**zapA (Cell division protein ZapA) in Escherichia coli**

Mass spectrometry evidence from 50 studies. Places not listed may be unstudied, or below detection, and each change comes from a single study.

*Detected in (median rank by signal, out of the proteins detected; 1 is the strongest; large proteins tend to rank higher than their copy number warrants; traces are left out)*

  cultured cells (Escherichia coli with Escherichia phage hildybeyeler)	#800 of 2400 (1 study)
  cultured cells (Escherichia coli with Piromyces finnis)	#730 of 1600 (1 study)
  cultured cells	#820 of 1900 (42 studies, middle half 670 to 970)
  cultured cells (Escherichia coli with Eggerthella lenta)	#760 of 1300 (1 study)
  biofilm	#1100 of 2100 (2 studies, 950 to 1200)
  cultured cells (Escherichia coli with Escherichia virus T7)	#1400 of 2700 (1 study)

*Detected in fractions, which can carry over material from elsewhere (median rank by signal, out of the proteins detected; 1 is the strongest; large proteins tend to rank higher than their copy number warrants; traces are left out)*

  cultured cells, insoluble fraction	#330 of 2200 (1 study)
  cultured cells, soluble fraction	#550 of 2100 (1 study)

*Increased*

  editing-deficient IleRS vs wild-type IleRS, both with clpB deletion and norvaline added [Escherichia coli K-12 cells]: 1.6x (n=4)
  norvaline added vs no addition, editing-deficient IleRS with clpB deletion [Escherichia coli K-12 cells]: 1.6x (n=4)
  norvaline added vs no addition, editing-deficient IleRS [Escherichia coli K-12 cells]: 1.7x (n=4)
  exponential phase vs lag phase [Escherichia coli K-12 DH5α cells grown in M9LB medium]: 1.5x (n=3)
  nitroxoline-resistant mutant M10 vs wild type [Escherichia coli ATCC 25922 grown to early stationary phase in Mueller-Hinton broth]: 2.1x (n=4)
  recA deletion vs wild type, both treated with ciprofloxacin [Escherichia coli clinical isolate FI10 cultures in LB medium]: 1.6x (n=6)
  recA deletion vs wild type, both treated with ciprofloxacin [Escherichia coli clinical isolate FI14 cultures in LB medium]: 1.5x (n=6)

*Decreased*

  dnaKJ deletion vs wild type [Escherichia coli MG1655 cells grown in LB]: 1.7x (n=2)
  periplasmic hGH production (Hbp signal peptide) vs empty vector [Escherichia coli W3110 Δrha cells carrying a rhamnose-inducible expression vector, grown in LB]: quantified only in empty vector (n=3)
  periplasmic hGH production (OmpA signal peptide) vs empty vector [Escherichia coli W3110 Δrha cells carrying a rhamnose-inducible expression vector, grown in LB]: 1.9x (n=3)
  5x rnpA49 amplification vs rnpA49 parent, both at 40 C [Escherichia coli K-12 MG1655 cultures]: 1.3x (n=2)